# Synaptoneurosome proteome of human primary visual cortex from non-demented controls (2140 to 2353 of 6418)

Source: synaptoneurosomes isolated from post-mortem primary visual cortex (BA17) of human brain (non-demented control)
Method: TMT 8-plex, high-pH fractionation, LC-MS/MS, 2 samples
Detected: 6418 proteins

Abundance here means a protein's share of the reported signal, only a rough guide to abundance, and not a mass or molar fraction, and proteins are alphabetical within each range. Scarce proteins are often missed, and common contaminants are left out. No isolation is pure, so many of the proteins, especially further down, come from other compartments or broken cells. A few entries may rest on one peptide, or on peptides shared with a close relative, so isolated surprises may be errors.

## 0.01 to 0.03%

| symbol | protein | known location |
| --- | --- | --- |
| ABCA8 | ABC-type organic anion transporter ABCA8 | cell membrane and basolateral cell membrane |
| ABHD11 | sn-1-specific diacylglycerol lipase ABHD11 | mitochondrion |
| ACOX1 | Peroxisomal acyl-coenzyme A oxidase 1 | peroxisome |
| ACP1 | Low molecular weight phosphotyrosine protein phosphatase | cytoplasm |
| ACSS3 | Acyl-CoA synthetase short-chain family member 3, mitochondrial | mitochondrion |
| AGFG1 | Arf-GAP domain and FG repeat-containing protein 1 | nucleus and cytoplasmic vesicle |
| AIDA | Axin interactor, dorsalization-associated protein |  |
| ALS2 | Alsin |  |
| ARPIN | Arpin | cell projection and lamellipodium |
| ARVCF | Splicing regulator ARVCF | cell junction and adherens junction |
| ASAP2 | Arf-GAP with SH3 domain, ANK repeat and PH domain-containing protein 2 | cytoplasm and Golgi |
| ATP6V1F | V-type proton ATPase subunit F | cytoplasmic vesicle and secretory vesicle |
| ATPAF1 | ATP synthase mitochondrial F1 complex assembly factor 1 | mitochondrion |
| BANK1 | B-cell scaffold protein with ankyrin repeats |  |
| BLVRB | Flavin reductase (NADPH) | cytoplasm |
| CCDC92 | Coiled-coil domain-containing protein 92 | cytoplasm and cytoskeleton |
| CHGB | Secretogranin-1 | secreted |
| CHMP2A | Charged multivesicular body protein 2a | late endosome membrane and nucleus |
| CLVS2 | Clavesin-2 | Golgi and cytoplasmic vesicle |
| COASY | Bifunctional coenzyme A synthase | cytoplasm and mitochondrion |
| CORO1B | Coronin-1B | cytoplasm and cytoskeleton |
| CRIP2 | Cysteine-rich protein 2 |  |
| CSNK1G3 | Casein kinase I isoform gamma-3 | cytoplasm |
| CYB5A | Cytochrome b5 | endoplasmic reticulum and microsome membrane |
| CZIB | CXXC motif containing zinc binding protein |  |
| DAG1 | Dystroglycan 1 | secreted and extracellular space |
| DDX17 | Probable ATP-dependent RNA helicase DDX17 | nucleus and nucleolus |
| DGKG | Diacylglycerol kinase gamma | membrane and cytoplasm |
| DLGAP4 | Disks large-associated protein 4 | membrane |
| DNAJB11 | DnaJ homolog subfamily B member 11 | endoplasmic reticulum |
| DTD1 | D-aminoacyl-tRNA deacylase 1 | nucleus and cytoplasm |
| EDF1 | Endothelial differentiation-related factor 1 | cytoplasm and nucleus |
| EHD1 | EH domain-containing protein 1 | recycling endosome membrane and early endosome membrane |
| EIF2B3 | Translation initiation factor eIF2B subunit gamma | cytoplasm and cytosol |
| EMD | Emerin | nucleus |
| EPN2 | Epsin-2 | cytoplasm and cytoplasmic vesicle |
| ERP44 | Endoplasmic reticulum resident protein 44 | endoplasmic reticulum |
| ETHE1 | Persulfide dioxygenase ETHE1, mitochondrial | cytoplasm and nucleus |
| FAF2 | FAS-associated factor 2 | cytoplasm and lipid droplet |
| FAM162A | Protein FAM162A | mitochondrion |
| FGD4 | FYVE, RhoGEF and PH domain-containing protein 4 | cytoplasm and cytoskeleton |
| FGG | Fibrinogen gamma chain | secreted |
| FLNC | Filamin-C | cytoplasm and membrane |
| FUBP1 | Far upstream element-binding protein 1 | nucleus |
| GBE1 | 1,4-alpha-glucan-branching enzyme |  |
| GCDH | Glutaryl-CoA dehydrogenase, mitochondrial | mitochondrion |
| GHDC | GH3 domain-containing protein | endoplasmic reticulum and nucleus |
| HERC2 | E3 ubiquitin-protein ligase HERC2 | cytoplasm and cytoskeleton |
| HIST1H2BC | HIST1H2BC protein |  |
| HNRNPA0 | Heterogeneous nuclear ribonucleoprotein A0 | nucleus |
| HNRNPH1 | Heterogeneous nuclear ribonucleoprotein H | nucleus and nucleoplasm |
| HNRNPM | Heterogeneous nuclear ribonucleoprotein M | nucleus and nucleolus |
| IFIT5 | Interferon-induced protein with tetratricopeptide repeats 5 | cell projection and ruffle membrane |
| ILF3 | Interleukin enhancer-binding factor 3 | nucleus and nucleolus |
| JAM2 | Junctional adhesion molecule B | cell membrane and cell junction |
| KPNA1 | Importin subunit alpha-5 | cytoplasm and nucleus |
| LACTB | Serine beta-lactamase-like protein LACTB, mitochondrial | mitochondrion |
| LGALSL | Galectin-related protein |  |
| LMAN2 | Vesicular integral-membrane protein VIP36 | endoplasmic reticulum and Golgi |
| LMBRD2 | G-protein coupled receptor-associated protein LMBRD2 | cell membrane |
| LRSAM1 | E3 ubiquitin-protein ligase LRSAM1 | cytoplasm |
| LYNX1 | Ly-6/neurotoxin-like protein 1 | cell membrane and cell projection |
| LZTS1 | Leucine zipper putative tumor suppressor 1 | cytoplasm and cell membrane |
| MICU1 | Calcium uptake protein 1, mitochondrial | mitochondrion |
| MMS19 | MMS19 nucleotide excision repair protein homolog | nucleus and cytoplasm |
| MOSPD2 | Motile sperm domain-containing protein 2 | endoplasmic reticulum |
| MPI | Mannose-6-phosphate isomerase | cytoplasm |
| MPP7 | MAGUK p55 subfamily member 7 | membrane and lateral cell membrane |
| MRPS22 | Small ribosomal subunit protein mS22 | mitochondrion |
| MRPS7 | Small ribosomal subunit protein uS7m | mitochondrion |
| MYL6 | Myosin light polypeptide 6 |  |
| MYO1C | Unconventional myosin-Ic | cytoplasm and nucleus |
| NANS | N-acetylneuraminate-9-phosphate synthase |  |
| NIT1 | Deaminated glutathione amidase | mitochondrion and cytoplasm |
| NOS1 | Nitric oxide synthase 1 | cell membrane and sarcolemma |
| NPM1 | Nucleophosmin | nucleus and nucleolus |
| NQO1 | NAD(P)H dehydrogenase [quinone] 1 | cytoplasm and cytosol |
| OPLAH | 5-oxoprolinase | cytoplasm and cytosol |
| OSBPL3 | Oxysterol-binding protein-related protein 3 | endoplasmic reticulum and cytoplasm |
| PANK2 | Pantothenate kinase 2, mitochondrial | mitochondrion and nucleus |
| PDCD5 | Programmed cell death protein 5 |  |
| PDE1A | Dual specificity calcium/calmodulin-dependent 3',5'-cyclic nucleotide phosphodiesterase 1A |  |
| PFAS | Phosphoribosylformylglycinamidine synthase | cytoplasm |
| PICK1 | PRKCA-binding protein | cytoplasm and perinuclear region |
| PPIL1 | Peptidyl-prolyl cis-trans isomerase-like 1 | nucleus |
| PRPF19 | Pre-mRNA-processing factor 19 | nucleus and nucleoplasm |
| PRPSAP1 | Phosphoribosyl pyrophosphate synthase-associated protein 1 |  |
| PSMD14 | 26S proteasome non-ATPase regulatory subunit 14 |  |
| PSMD4 | 26S proteasome non-ATPase regulatory subunit 4 |  |
| PTGR1 | Prostaglandin reductase 1 | cytoplasm |
| QARS1 | Glutamine--tRNA ligase | cytoplasm and cytosol |
| RAB27B | Ras-related protein Rab-27B | membrane and late endosome |
| RAB9A | Ras-related protein Rab-9A | cell membrane and endoplasmic reticulum |
| RMDN3 | Regulator of microtubule dynamics protein 3 | mitochondrion and cytoplasm |
| RMND1 | Required for meiotic nuclear division protein 1 homolog | mitochondrion |
| ROGDI | Protein rogdi homolog | nucleus and presynapse |
| RPL30 | Large ribosomal subunit protein eL30 | cytoplasm |
| RPL8 | Large ribosomal subunit protein uL2 | cytoplasm |
| RRAS2 | Ras-related protein R-Ras2 | cell membrane and Golgi |
| SDR39U1 | Epimerase family protein SDR39U1 |  |
| SEC24A | Protein transport protein Sec24A | cytoplasmic vesicle and copii-coated vesicle membrane |
| SGTB | Small glutamine-rich tetratricopeptide repeat-containing protein beta |  |
| SLC25A1 | Tricarboxylate transport protein, mitochondrial | mitochondrion |
| SLC25A27 | Mitochondrial uncoupling protein 4 | mitochondrion |
| SLIRP | SRA stem-loop-interacting RNA-binding protein, mitochondrial | mitochondrion and nucleus |
| SMPD3 | Sphingomyelin phosphodiesterase 3 | Golgi and cell membrane |
| SNX27 | Sorting nexin-27 | early endosome membrane and cytoplasm |
| SPATA2 | Spermatogenesis-associated protein 2 | cytoplasm and nucleus |
| SPATA20 | Spermatogenesis-associated protein 20 | secreted |
| STK24 | Serine/threonine-protein kinase 24 | cytoplasm and nucleus |
| TIMM10 | Mitochondrial import inner membrane translocase subunit Tim10 | mitochondrion |
| TMEM33 | Transmembrane protein 33 | endoplasmic reticulum and melanosome |
| TMT1A | Thiol S-methyltransferase TMT1A | lipid droplet and endoplasmic reticulum |
| TNPO2 | Transportin-2 | cytoplasm and nucleus |
| TPR | Nucleoprotein TPR | nucleus and nuclear pore complex |
| UBE3B | Ubiquitin-protein ligase E3B | postsynaptic density |
| WARS2 | Tryptophan--tRNA ligase, mitochondrial | mitochondrion |
| ZC2HC1A | Zinc finger C2HC domain-containing protein 1A |  |
| ZYX | Zyxin | cytoplasm and cytoskeleton |

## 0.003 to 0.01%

| gene name | name | known location |
| --- | --- | --- |
| AARSD1 | Alanyl-tRNA editing protein Aarsd1 | cytoplasm |
| ADCY2 | Adenylate cyclase type 2 | membrane and cell membrane |
| ADGRB2 | Adhesion G protein-coupled receptor B2 | cell membrane and secreted |
| ALAD | Delta-aminolevulinic acid dehydratase | cytoplasm and cytosol |
| ARMC6 | Armadillo repeat-containing protein 6 |  |
| BOLA2 | BolA-like protein 2 | cytoplasm and nucleus |
| C11orf68 | UPF0696 protein C11orf68 |  |
| CAD | Multifunctional protein CAD | cytoplasm and nucleus |
| CALB1 | Calbindin |  |
| CALU | Calumenin | endoplasmic reticulum and Golgi |
| CDK16 | Cyclin-dependent kinase 16 | cytoplasm and cytoplasmic vesicle |
| CNDP1 | Beta-Ala-His dipeptidase | secreted |
| CNNM2 | Metal transporter CNNM2 | cell membrane |
| CNTN4 | Contactin-4 | cell membrane and secreted |
| COA7 | Cytochrome c oxidase assembly factor 7 | mitochondrion |
| CPNE8 | Copine-8 |  |
| CPNE9 | Copine-9 |  |
| CSMD2 | CUB and sushi domain-containing protein 2 | cell membrane |
| DDX6 | Probable ATP-dependent RNA helicase DDX6 | cytoplasm and p-body |
| DFFA | DNA fragmentation factor subunit alpha | cytoplasm |
| DGKI | Diacylglycerol kinase iota | cell projection and axon |
| DHRS7 | Dehydrogenase/reductase SDR family member 7 | endoplasmic reticulum |
| DMWD | Dystrophia myotonica WD repeat-containing protein | cytoplasm and nucleus |
| EEFSEC | Selenocysteine-specific elongation factor | cytoplasm and nucleus |
| EIF1AX/EIF1AY | Eukaryotic translation initiation factor 1A, X-chromosomal | cytoplasm |
| EIF2S2 | Eukaryotic translation initiation factor 2 subunit 2 | cytoplasm and cytosol |
| EIF3H | Eukaryotic translation initiation factor 3 subunit H |  |
| ELMO2 | Engulfment and cell motility protein 2 | cytoplasm and cytosol |
| ETF1 | Eukaryotic peptide chain release factor subunit 1 | cytoplasm |
| FAM120A | Constitutive coactivator of PPAR-gamma-like protein 1 | cytoplasm and cell membrane |
| FAM136A | Protein FAM136A |  |
| FARSA | Phenylalanine--tRNA ligase alpha subunit | cytoplasm |
| FBXL16 | F-box/LRR-repeat protein 16 |  |
| FDXR | NADPH:adrenodoxin oxidoreductase, mitochondrial | mitochondrion |
| GDE1 | Glycerophosphodiester phosphodiesterase 1 | cell membrane and cytoplasmic vesicle membrane |
| GGT7 | Glutathione hydrolase 7 | membrane |
| GRIN2A | Glutamate receptor ionotropic, NMDA 2A | cell projection and dendritic spine |
| HCN1 | Potassium/sodium hyperpolarization-activated cyclic nucleotide-gated channel 1 | cell membrane |
| HLA-A | HLA class I histocompatibility antigen, A alpha chain | cell membrane and endoplasmic reticulum |
| HMGN2 | Non-histone chromosomal protein HMG-17 | nucleus and cytoplasm |
| IGSF1 | Immunoglobulin superfamily member 1 | membrane and secreted |
| IGSF9B | Protein turtle homolog B | postsynaptic cell membrane and postsynaptic density |
| IQSEC3 | IQ motif and SEC7 domain-containing protein 3 | cytoplasm and postsynaptic density |
| ITFG1 | T-cell immunomodulatory protein | secreted and membrane |
| ITIH4 | Inter-alpha-trypsin inhibitor heavy chain H4 | secreted |
| MAST1 | Microtubule-associated serine/threonine-protein kinase 1 | cell membrane and cytoplasm |
| MATR3 | Matrin-3 | nucleus |
| MIA3 | Transport and Golgi organization protein 1 homolog | endoplasmic reticulum |
| MRPS26 | Small ribosomal subunit protein mS26 | mitochondrion |
| MTDH | Protein LYRIC | endoplasmic reticulum and nucleus |
| MTURN | Maturin | cytoplasm |
| NAP1L1 | Nucleosome assembly protein 1-like 1 | nucleus and melanosome |
| NAV1 | Neuron navigator 1 | cytoplasm and cytoskeleton |
| NEMF | Ribosome quality control complex subunit NEMF | cytoplasm and cytosol |
| NME3 | Nucleoside diphosphate kinase 3 | mitochondrion and cytoplasm |
| NPC1 | NPC intracellular cholesterol transporter 1 | late endosome membrane and lysosome |
| NRBP2 | Nuclear receptor-binding protein 2 | cytoplasm |
| OSBPL2 | Oxysterol-binding protein-related protein 2 | cytoplasm and cytosol |
| PALS1 | Protein PALS1 | Golgi and cell membrane |
| PGM2 | Phosphopentomutase | cytoplasm and cytosol |
| PHACTR1 | Phosphatase and actin regulator 1 | cytoplasm and synapse |
| PHLDA3 | Pleckstrin homology-like domain family A member 3 | cytoplasm and membrane |
| PLD1 | Phospholipase D1 | cytoplasm and perinuclear region |
| PRR36 | Proline-rich protein 36 |  |
| PSMA5 | Proteasome subunit alpha type-5 | cytoplasm and nucleus |
| RABL2B/RABL2A | Rab-like protein 2B | cytoplasm and cytoskeleton |
| RASA3 | Ras GTPase-activating protein 3 | cell membrane |
| RIMS2 | Regulating synaptic membrane exocytosis protein 2 | cell membrane and synapse |
| RIPOR1 | Rho family-interacting cell polarization regulator 1 | cytoplasm and Golgi |
| RPL15 | Large ribosomal subunit protein eL15 | cytoplasm |
| RPL23 | Large ribosomal subunit protein uL14 | cytoplasm |
| RTN4RL2 | Reticulon-4 receptor-like 2 | cell membrane and membrane raft |
| SBF2 | Myotubularin-related protein 13 | cytoplasm and perinuclear region |
| SEC62 | Translocation protein SEC62 | endoplasmic reticulum |
| SEMA7A | Semaphorin-7A | cell membrane |
| SERPINB1 | Leukocyte elastase inhibitor | secreted and cytoplasm |
| SLC12A6 | Solute carrier family 12 member 6 | cell membrane and basolateral cell membrane |
| SLC22A23 | Solute carrier family 22 member 23 | membrane |
| SLC30A3 | Probable proton-coupled zinc antiporter SLC30A3 | cytoplasmic vesicle and secretory vesicle |
| STAT3 | Signal transducer and activator of transcription 3 | cytoplasm and nucleus |
| STOM | Stomatin | cell membrane and cytoplasm |
| STRN4 | Striatin-4 | cytoplasm |
| SUB1 | Activated RNA polymerase II transcriptional coactivator p15 | nucleus |
| SYT3 | Synaptotagmin-3 | cell membrane and cytoplasmic vesicle |
| TBRG4 | FAST kinase domain-containing protein 4 | mitochondrion |
| TIAM1 | Rho guanine nucleotide exchange factor TIAM1 | cell junction and cell membrane |
| TIMM10B | Mitochondrial import inner membrane translocase subunit Tim10 B | mitochondrion |
| TPBG | Trophoblast glycoprotein | cell membrane |
| TPP1 | Tripeptidyl-peptidase 1 | lysosome and melanosome |
| TRIM9 | E3 ubiquitin-protein ligase TRIM9 | cytoplasm and cell projection |
| TRPV2 | Transient receptor potential cation channel subfamily V member 2 | cell membrane and cytoplasm |
| TTLL12 | Tubulin--tyrosine ligase-like protein 12 | cytoplasm and midbody |
| UBE2V2 | Ubiquitin-conjugating enzyme E2 variant 2 |  |
| UNC13C | Protein unc-13 homolog C | cytoplasm and membrane |
| VAMP1 | Vesicle-associated membrane protein 1 | cytoplasmic vesicle and secretory vesicle |